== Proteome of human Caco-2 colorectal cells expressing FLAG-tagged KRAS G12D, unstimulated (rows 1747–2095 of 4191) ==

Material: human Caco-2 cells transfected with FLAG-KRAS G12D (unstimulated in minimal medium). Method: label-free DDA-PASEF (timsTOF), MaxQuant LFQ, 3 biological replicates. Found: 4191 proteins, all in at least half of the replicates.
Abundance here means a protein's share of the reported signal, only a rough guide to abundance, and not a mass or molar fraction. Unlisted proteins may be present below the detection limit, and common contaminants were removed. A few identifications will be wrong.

gene,name,share (ppm)
SCAMP2,Secretory carrier-associated membrane protein 2,95
XPOT,Exportin-T,95
PAAF1,Proteasomal ATPase-associated factor 1,95
IWS1,Protein IWS1 homolog,95
DNPEP,Aspartyl aminopeptidase,95
ATP1B1,Sodium/potassium-transporting ATPase subunit beta-1,95
UBXN4,UBX domain-containing protein 4,95
SPCS2,Signal peptidase complex subunit 2,95
CNOT9,CCR4-NOT transcription complex subunit 9,95
CST3,Cystatin-C,95
MRPL44,Large ribosomal subunit protein mL44,95
RAB3GAP2,Rab3 GTPase-activating protein non-catalytic subunit,95
COASY,Bifunctional coenzyme A synthase,95
LETM1,Mitochondrial proton/calcium exchanger protein,94
HMBS,Porphobilinogen deaminase,94
HEATR3,HEAT repeat-containing protein 3,94
ARF6,ADP-ribosylation factor 6,94
SOD1,Superoxide dismutase [Cu-Zn],94
PTPA,Serine/threonine-protein phosphatase 2A activator,94
THRAP3,Thyroid hormone receptor-associated protein 3,94
BUD31,Protein BUD31 homolog,94
LIG1,DNA ligase 1,94
FAM107B,Protein FAM107B,94
FBXO22,F-box only protein 22,94
ATP5MF,"ATP synthase F(0) complex subunit f, mitochondrial",94
RBBP9,Serine hydrolase RBBP9,94
MAGED2,Melanoma-associated antigen D2,94
H1-4,Histone H1.4,94
ARFIP2,Arfaptin-2,93
RBM3,RNA-binding protein 3,93
LMO7,LIM domain only protein 7,93
CHEK1,Serine/threonine-protein kinase Chk1,93
L2HGDH,"L-2-hydroxyglutarate dehydrogenase, mitochondrial",93
FKBP10,Peptidyl-prolyl cis-trans isomerase FKBP10,93
NDUFS2,"NADH dehydrogenase [ubiquinone] iron-sulfur protein 2, mitochondrial",93
CNOT3,CCR4-NOT transcription complex subunit 3,93
TMOD3,Tropomodulin-3,93
ADI1,Acireductone dioxygenase,92
HSPA4L,Heat shock 70 kDa protein 4L,92
QRICH1,Transcriptional regulator QRICH1,92
HMGA1,High mobility group protein HMG-I/HMG-Y,92
VPS25,Vacuolar protein-sorting-associated protein 25,92
NEK2,Serine/threonine-protein kinase Nek2,92
WDR4,tRNA (guanine-N(7)-)-methyltransferase non-catalytic subunit WDR4,92
CPD,Carboxypeptidase D,92
LAMB1,Laminin subunit beta-1,92
S100A4,Protein S100-A4,92
TRMT6,tRNA (adenine(58)-N(1))-methyltransferase non-catalytic subunit TRM6,91
GATAD2A,Transcriptional repressor p66-alpha,91
HOOK1,Protein Hook homolog 1,91
STX7,Syntaxin-7,91
FERMT2,Fermitin family homolog 2,91
MAP2K3,Dual specificity mitogen-activated protein kinase kinase 3,91
NUP107,Nuclear pore complex protein Nup107,91
APLP2,Amyloid beta precursor like protein 2,91
PPIF,"Peptidyl-prolyl cis-trans isomerase F, mitochondrial",91
NELFE,Negative elongation factor E,91
GSR,"Glutathione reductase, mitochondrial",91
CYP2S1,Cytochrome P450 2S1,91
SAAL1,Protein SAAL1,91
HNMT,Histamine N-methyltransferase,90
EIF2B5,Translation initiation factor eIF2B subunit epsilon,90
ATG4B,Cysteine protease ATG4B,90
SNW1,SNW domain-containing protein 1,90
NUP43,Nucleoporin Nup43,90
MAPK14,Mitogen-activated protein kinase 14,90
SNX4,Sorting nexin-4,90
PSAT1,Phosphoserine aminotransferase,90
STX5,Syntaxin-5,90
PRMT3,Protein arginine N-methyltransferase 3,90
RAB35,Ras-related protein Rab-35,90
UXS1,UDP-glucuronic acid decarboxylase 1,90
PCID2,PCI domain-containing protein 2,90
SLC39A7,Zinc transporter SLC39A7,90
CDC23,Cell division cycle protein 23 homolog,90
TRRAP,Transformation/transcription domain-associated protein,90
SBNO1,Protein strawberry notch homolog 1,90
GIPC2,PDZ domain-containing protein GIPC2,89
HELLS,Lymphoid-specific helicase,89
RBM22,Pre-mRNA-splicing factor RBM22,89
ZNF622,Cytoplasmic 60S subunit biogenesis factor ZNF622,89
TIMM13,Mitochondrial import inner membrane translocase subunit Tim13,89
DCP1A,mRNA-decapping enzyme 1A,89
RCOR1,REST corepressor 1,89
NIT2,Omega-amidase NIT2,89
SERPINB6,Serpin B6,89
JMJD6,Bifunctional arginine demethylase and lysyl-hydroxylase JMJD6,89
MTARC1,Mitochondrial amidoxime-reducing component 1,89
CSK,Tyrosine-protein kinase CSK,88
NUP54,Nucleoporin p54,88
DNAAF5,Dynein axonemal assembly factor 5,88
SCAF4,SR-related and CTD-associated factor 4,88
GTPBP6,Putative GTP-binding protein 6,88
AP2S1,AP-2 complex subunit sigma,88
RIF1,Telomere-associated protein RIF1,88
TXNRD1,"Thioredoxin reductase 1, cytoplasmic",88
RBM25,RNA-binding protein 25,88
THUMPD1,THUMP domain-containing protein 1,88
RPA3,Replication protein A 14 kDa subunit,88
PGP,Glycerol-3-phosphate phosphatase,88
GRB7,Growth factor receptor-bound protein 7,88
CYB5A,Cytochrome b5,88
PLOD3,Multifunctional procollagen lysine hydroxylase and glycosyltransferase LH3,88
PPP1R7,Protein phosphatase 1 regulatory subunit 7,88
MVK,Mevalonate kinase,88
PRPSAP1,Phosphoribosyl pyrophosphate synthase-associated protein 1,88
MACROD1,ADP-ribose glycohydrolase MACROD1,88
AMACR,Alpha-methylacyl-CoA racemase,87
CTSZ,Cathepsin Z,87
NHLRC2,NHL repeat-containing protein 2,87
CAB39,Calcium-binding protein 39,87
RSU1,Ras suppressor protein 1,87
STXBP2,Syntaxin-binding protein 2,87
XYLB,Xylulose kinase,87
CRK,Adapter molecule crk,87
LARP7,La-related protein 7,87
DDI2,Protein DDI1 homolog 2,87
CHID1,Chitinase domain-containing protein 1,87
MOB4,MOB-like protein phocein,87
NMD3,60S ribosomal export protein NMD3,86
ABCB6,ATP-binding cassette sub-family B member 6,86
HK2,Hexokinase-2,86
POF1B,Protein POF1B,86
SCAMP3,Secretory carrier-associated membrane protein 3,86
COQ8A,"Atypical kinase COQ8A, mitochondrial",86
GOLGA2,Golgin subfamily A member 2,86
TNPO3,Transportin-3,86
RBM42,RNA-binding protein 42,86
CHMP1A,Charged multivesicular body protein 1a,86
NDEL1,Nuclear distribution protein nudE-like 1,86
DDX54,ATP-dependent RNA helicase DDX54,86
CHRAC1,Chromatin accessibility complex protein 1,86
TRIP13,Pachytene checkpoint protein 2 homolog,86
ILKAP,Integrin-linked kinase-associated serine/threonine phosphatase 2C,86
LSM8,U6 snRNA-associated Sm-like protein LSm8,86
BCLAF1,Bcl-2-associated transcription factor 1,86
PRKRA,Interferon-inducible double-stranded RNA-dependent protein kinase activator A,86
BROX,BRO1 domain-containing protein BROX,86
ZC3H18,Zinc finger CCCH domain-containing protein 18,85
CLASP2,CLIP-associating protein 2,85
PLOD1,"Procollagen-lysine,2-oxoglutarate 5-dioxygenase 1",85
HMMR,Hyaluronan mediated motility receptor,85
MIPEP,Mitochondrial intermediate peptidase,85
PTPN23,Tyrosine-protein phosphatase non-receptor type 23,85
LEO1,RNA polymerase-associated protein LEO1,85
SMC1A,Structural maintenance of chromosomes protein 1A,85
RBM47,RNA-binding protein 47,85
UBE3A,Ubiquitin-protein ligase E3A,85
HIKESHI,Protein Hikeshi,85
IDH2,"Isocitrate dehydrogenase [NADP], mitochondrial",85
NARS2,Asparaginyl-tRNA synthetase,85
ARHGAP18,Rho GTPase-activating protein 18,85
POLD3,DNA polymerase delta subunit 3,85
NDUFA9,"NADH dehydrogenase [ubiquinone] 1 alpha subcomplex subunit 9, mitochondrial",85
ANKHD1,Ankyrin repeat and KH domain-containing protein 1,84
SEC24B,Protein transport protein Sec24B,84
RAD54L2,Helicase ARIP4,84
FLII,Protein flightless-1 homolog,84
OPA1,"Dynamin-like GTPase OPA1, mitochondrial",84
GSTM3,Glutathione S-transferase Mu 3,84
MLEC,Malectin,84
KPNA4,Importin subunit alpha-3,84
IGF2,Insulin-like growth factor 2,84
UBE2H,Ubiquitin-conjugating enzyme E2 H,84
ECH1,"Delta(3,5)-Delta(2,4)-dienoyl-CoA isomerase, mitochondrial",84
PPP1CB,Serine/threonine-protein phosphatase PP1-beta catalytic subunit,84
COPS7B,COP9 signalosome complex subunit 7b,84
GALNT1,Polypeptide N-acetylgalactosaminyltransferase 1,84
DHRS7,Dehydrogenase/reductase SDR family member 7,84
AGFG1,Arf-GAP domain and FG repeat-containing protein 1,84
MEMO1,Protein MEMO1,83
SQLE,Squalene monooxygenase,83
PCBD1,Pterin-4-alpha-carbinolamine dehydratase,83
SF3B5,Splicing factor 3B subunit 5,83
NELFCD,Negative elongation factor C/D,83
PAIP1,Polyadenylate-binding protein-interacting protein 1,83
FASTKD2,"FAST kinase domain-containing protein 2, mitochondrial",83
PARD6B,Partitioning defective 6 homolog beta,83
TCAF1,TRPM8 channel-associated factor 1,83
GOLIM4,Golgi integral membrane protein 4,83
GALNT2,Polypeptide N-acetylgalactosaminyltransferase 2,83
RPL26L1,Ribosomal protein uL24-like,83
RPA2,Replication protein A 32 kDa subunit,83
TXLNG,Gamma-taxilin,83
PSMD10,26S proteasome non-ATPase regulatory subunit 10,83
YAP1,Transcriptional coactivator YAP1,83
PLCG1,"1-phosphatidylinositol 4,5-bisphosphate phosphodiesterase gamma-1",83
KIF4A,Chromosome-associated kinesin KIF4A,82
FUBP3,Far upstream element-binding protein 3,82
CBL,E3 ubiquitin-protein ligase CBL,82
CAMK2G,Calcium/calmodulin-dependent protein kinase type II subunit gamma,82
SEC24D,Protein transport protein Sec24D,82
PPL,Periplakin,82
ORC4,Origin recognition complex subunit 4,82
PRKAR2A,cAMP-dependent protein kinase type II-alpha regulatory subunit,82
BET1,BET1 homolog,82
PSME4,Proteasome activator complex subunit 4,82
NEU1,Sialidase-1,82
PPIP5K2,Inositol hexakisphosphate and diphosphoinositol-pentakisphosphate kinase 2,82
USP15,Ubiquitin carboxyl-terminal hydrolase 15,82
METTL1,tRNA (guanine-N(7)-)-methyltransferase,81
PURA,Transcriptional activator protein Pur-alpha,81
XPNPEP3,Xaa-Pro aminopeptidase 3,81
ALDH4A1,"Delta-1-pyrroline-5-carboxylate dehydrogenase, mitochondrial",81
DHX36,ATP-dependent DNA/RNA helicase DHX36,81
MGST1,Microsomal glutathione S-transferase 1,81
DCUN1D1,DCN1-like protein 1,81
TIMM50,Mitochondrial import inner membrane translocase subunit TIM50,81
CUL5,Cullin-5,81
LUC7L,Putative RNA-binding protein Luc7-like 1,81
NUP35,Nucleoporin NUP35,81
CHERP,Calcium homeostasis endoplasmic reticulum protein,81
PEA15,Astrocytic phosphoprotein PEA-15,80
HNRNPH3,Heterogeneous nuclear ribonucleoprotein H3,80
CPSF1,Cleavage and polyadenylation specificity factor subunit 1,80
CLPB,Mitochondrial disaggregase,80
SNX12,Sorting nexin-12,80
HIP1R,Huntingtin-interacting protein 1-related protein,80
PPP4R2,Serine/threonine-protein phosphatase 4 regulatory subunit 2,80
POLE3,DNA polymerase epsilon subunit 3,80
PIGS,GPI-anchor transamidase component PIGS,80
LGALS2,Galectin-2,80
GGH,Gamma-glutamyl hydrolase,80
ATP5F1C,"ATP synthase F(1) complex subunit gamma, mitochondrial",80
ITCH,E3 ubiquitin-protein ligase Itchy homolog,80
AFDN,Afadin,80
RASAL2,Ras GTPase-activating protein nGAP,80
PTCD3,Small ribosomal subunit protein mS39,80
BANF1,Barrier-to-autointegration factor,80
NOSIP,Nitric oxide synthase-interacting protein,80
SAP30BP,SAP30-binding protein,80
LDAH,Lipid droplet-associated hydrolase,80
EMC3,ER membrane protein complex subunit 3,80
GIT2,ARF GTPase-activating protein GIT2,80
PDIA5,Protein disulfide-isomerase A5,80
GOLPH3,Golgi phosphoprotein 3,79
H1-0,Histone H1.0,79
WASF2,Actin-binding protein WASF2,79
UCK1,Uridine-cytidine kinase 1,79
SETD3,Actin-histidine N-methyltransferase,79
TRIM66,Tripartite motif-containing protein 66,79
RAB5A,Ras-related protein Rab-5A,79
FABP1/PRDM10,"Fatty acid-binding protein, liver",79
NCAPH,Condensin complex subunit 2,79
GOSR2,Golgi SNAP receptor complex member 2,79
PHB1,Prohibitin 1,79
KIFC1,Kinesin-like protein KIFC1,79
PTP4A1/PTP4A2,Protein tyrosine phosphatase type IVA 1,79
MCMBP,Mini-chromosome maintenance complex-binding protein,79
GNS,N-acetylglucosamine-6-sulfatase,78
MICALL1,MICAL-like protein 1,78
SPECC1L,Cytospin-A,78
KLHDC4,Kelch domain-containing protein 4,78
MRGBP,MRG/MORF4L-binding protein,78
NRBP1,Nuclear receptor-binding protein,78
ACTR10,Actin-related protein 10,78
ALG9,"Alpha-1,2-mannosyltransferase ALG9",78
MTDH,Protein LYRIC,78
DCDC2,Doublecortin domain-containing protein 2,78
GCC2,GRIP and coiled-coil domain-containing protein 2,78
MOSPD2,Motile sperm domain-containing protein 2,78
LNPEP,Leucyl-cystinyl aminopeptidase,78
PGM2,Phosphopentomutase,78
PPA2,"Inorganic pyrophosphatase 2, mitochondrial",78
OTULINL,Inactive ubiquitin thioesterase OTULINL,77
MAP2K1,Dual specificity mitogen-activated protein kinase kinase 1,77
COPS5,COP9 signalosome complex subunit 5,77
SPC24,Kinetochore protein Spc24,77
CSTF3,Cleavage stimulation factor subunit 3,77
POLR2E,"DNA-directed RNA polymerases I, II, and III subunit RPABC1",77
TTK,Dual specificity protein kinase TTK,77
IP6K1,Inositol hexakisphosphate kinase 1,77
CPNE3,Copine-3,77
MRPS27,Small ribosomal subunit protein mS27,77
DAD1,Dolichyl-diphosphooligosaccharide--protein glycosyltransferase subunit DAD1,77
IPO11,Importin-11,77
ARL2,ADP-ribosylation factor-like protein 2,76
ASCC1,Activating signal cointegrator 1 complex subunit 1,76
SNF8,Vacuolar-sorting protein SNF8,76
THOC2,THO complex subunit 2,76
NDUFS3,"NADH dehydrogenase [ubiquinone] iron-sulfur protein 3, mitochondrial",76
PDCD4,Programmed cell death protein 4,76
NAPG,Gamma-soluble NSF attachment protein,76
DHX29,ATP-dependent RNA helicase DHX29,76
CPPED1,Serine/threonine-protein phosphatase CPPED1,76
BID,BH3-interacting domain death agonist,76
NRDC,Nardilysin,76
FBL,rRNA 2'-O-methyltransferase fibrillarin,76
MAGT1,Dolichyl-diphosphooligosaccharide--protein glycosyltransferase subunit MAGT1,76
FHOD1,FH1/FH2 domain-containing protein 1,76
EPPK1,Epiplakin,76
UROD,Uroporphyrinogen decarboxylase,76
PCIF1,mRNA (2'-O-methyladenosine-N(6)-)-methyltransferase,76
PPP1R14B,Protein phosphatase 1 regulatory subunit 14B,75
ALDH6A1,"Methylmalonate-semialdehyde/malonate-semialdehyde dehydrogenase [acylating], mitochondrial",75
MBD3,Methyl-CpG-binding domain protein 3,75
SCYL2,SCY1-like protein 2,75
ACSL1,Long-chain-fatty-acid--CoA ligase 1,75
SMN1,Survival motor neuron protein,75
SNRNP40,U5 small nuclear ribonucleoprotein 40 kDa protein,75
PARVA,Alpha-parvin,75
ATP5PO,"ATP synthase peripheral stalk subunit OSCP, mitochondrial",75
ALDH16A1,Aldehyde dehydrogenase family 16 member A1,75
STRN,Striatin,75
POLR1B,DNA-directed RNA polymerase I subunit RPA2,75
CFAP58,Cilia- and flagella-associated protein 58,75
TOX4/TOX3,TOX high mobility group box family member 4,75
GATD1,Glutamine amidotransferase-like class 1 domain-containing protein 1,75
GMPPB,Mannose-1-phosphate guanylyltransferase catalytic subunit beta,75
TBL1XR1,F-box-like/WD repeat-containing protein TBL1XR1,75
NDUFS1,"NADH-ubiquinone oxidoreductase 75 kDa subunit, mitochondrial",74
PDHA1,"Pyruvate dehydrogenase E1 component subunit alpha, somatic form, mitochondrial",74
ARHGEF16,Rho guanine nucleotide exchange factor 16,74
CUX1,Protein CASP,74
MTAP,S-methyl-5'-thioadenosine phosphorylase,74
UFC1,Ubiquitin-fold modifier-conjugating enzyme 1,74
KLC2,Kinesin light chain 2,74
NHEJ1,Non-homologous end-joining factor 1,74
NUP160,Nuclear pore complex protein Nup160,74
SEH1L,Nucleoporin SEH1,74
NDRG1,Protein NDRG1,74
IRGQ,Immunity-related GTPase family Q protein,74
SMTN,Smoothelin,74
ERLIN1,Erlin-1,74
PATL1,Protein PAT1 homolog 1,73
CAB39L,Calcium-binding protein 39-like,73
CHKA,Choline kinase alpha,73
SDF2,Stromal cell-derived factor 2,73
FTSJ1,tRNA (cytidine(32)/guanosine(34)-2'-O)-methyltransferase,73
S100A6,Protein S100-A6,73
CTPS2,CTP synthase 2,73
PPIL4,Peptidyl-prolyl cis-trans isomerase-like 4,73
CHMP3,Charged multivesicular body protein 3,73
RAB4A,Ras-related protein Rab-4A,73
UBXN7,UBX domain-containing protein 7,73
RNF20,E3 ubiquitin-protein ligase BRE1A,72
HS1BP3,HCLS1-binding protein 3,72
DDX20,Probable ATP-dependent RNA helicase DDX20,72
SLC37A4,Glucose-6-phosphate exchanger SLC37A4,72
POLR3C,DNA-directed RNA polymerase III subunit RPC3,72
ABHD11,sn-1-specific diacylglycerol lipase ABHD11,72
SQSTM1,Sequestosome-1,72
EIPR1,EARP and GARP complex-interacting protein 1,72
CDK5RAP3,CDK5 regulatory subunit-associated protein 3,72
FADS1,Acyl-CoA (8-3)-desaturase,72
PTBP3,Polypyrimidine tract-binding protein 3,72
ARIH1,E3 ubiquitin-protein ligase ARIH1,72
DNAJC10,DnaJ homolog subfamily C member 10,72
SMAD5/SMAD9,Mothers against decapentaplegic homolog 5,72